Title: Phosphatidylinositol 3,4,5-trisphosphate-dependent Rac exchanger 2 protein (PREX2), Homo sapiens

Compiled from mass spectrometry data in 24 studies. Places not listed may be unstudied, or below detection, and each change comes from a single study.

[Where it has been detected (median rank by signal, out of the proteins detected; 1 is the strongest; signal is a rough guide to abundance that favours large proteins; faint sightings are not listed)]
• urinary bladder: rank 1200 of 4600 (1 study)
• 22Rv1 cells: rank 2100 of 6600 (2 studies, 1600 to 2500)
• decidua: rank 1100 of 1900 (1 study)
• neutrophils: rank 1500 of 2800 (1 study)
• RPE1 cells: rank 1600 of 2900 (1 study)
• dermal microvascular endothelial cells: rank 2800 of 6500 (1 study)
• prefrontal cortex: rank 3400 of 8500 (1 study)
• low-density neutrophils: rank 2200 of 3100 (1 study)
• umbilical vein endothelial cells: rank 3300 of 6500 (1 study)
• endothelial colony forming cells: rank 3900 of 8300 (1 study)
• pancreatic duct-like organoids: rank 2800 of 4200 (1 study)
• white matter: rank 3800 of 6900 (1 study)
• HUVEC: rank 4800 of 8500 (1 study)
• lymphoma cell lines: rank 5000 of 9100 (1 study)
• blood outgrowth endothelial cells: rank 4900 of 8300 (1 study)
• induced pluripotent stem cells: rank 5200 of 8000 (3 studies, 4800 to 5300)
• cardiac endothelial cells: rank 5700 of 8400 (1 study)
• liver endothelial cells: rank 5700 of 8400 (1 study)
• kidney endothelial cells: rank 5900 of 8500 (1 study)

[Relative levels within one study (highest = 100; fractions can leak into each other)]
• CAL-51 cells 100, HCC1143 cells 21, SUM149PT cells 14, HCC1419 cells 13, down to BT-20 cells 10
• COG-LL-317 cells 100, MOLT-16 cells 79, MOLT-17 cells 48, PF-382 cells 34, down to MHH-CALL-2 cells 4

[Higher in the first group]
• iPSC-derived endothelial cells (day 21) vs undifferentiated iPSCs [human iPSC-derived endothelial cells vs human induced pluripotent stem cells]: 5.8-fold (n=3)
• day 14 of neuronal differentiation vs undifferentiated iPSCs [human KOLF2.1J iPSCs differentiated into neurons in culture]: 6.7-fold (n=5)
• day 21 of neuronal differentiation vs undifferentiated iPSCs [human KOLF2.1J iPSCs differentiated into neurons in culture]: 8-fold (n=5)
• day 28 of neuronal differentiation vs undifferentiated iPSCs [human KOLF2.1J iPSCs differentiated into neurons in culture]: 6.6-fold (n=5)

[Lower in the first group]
• day 1 vs day 0 of neuronal differentiation [H9 human embryonic stem cells differentiating into induced neurons by NGN2 induction]: 2.2-fold (n=2)
• day 2 vs day 0 of neuronal differentiation [H9 human embryonic stem cells differentiating into induced neurons by NGN2 induction]: 2.6-fold (n=2)
• day 4 vs day 0 of neuronal differentiation [H9 human embryonic stem cells differentiating into induced neurons by NGN2 induction]: 1.6-fold (n=2)
• day 6 vs day 0 of neuronal differentiation [H9 human embryonic stem cells differentiating into induced neurons by NGN2 induction]: 1.4-fold (n=2); this study has 3 more such comparisons
• day 14 of neuronal induction vs undifferentiated iPSCs [human iPSC-derived cells carrying doxycycline-inducible NGN2, cultured feeder-free]: 6.7-fold (n=3)
• squamous cell carcinoma vs adenocarcinoma [early-stage non-small cell lung cancer tumours]: 1.3-fold (n=32)
• large cell carcinoma vs adenocarcinoma [early-stage non-small cell lung cancer tumours]: 1.3-fold (n=22)
• 8 days vs 0 min of differentiation [human pluripotent stem cells differentiating into cerebral organoids]: 1.4-fold (n=4)
• 1 mM glyoxal (48 h) vs untreated [primary human umbilical vein endothelial cells (HUVEC) cultured in vitro]: 2-fold (n=4)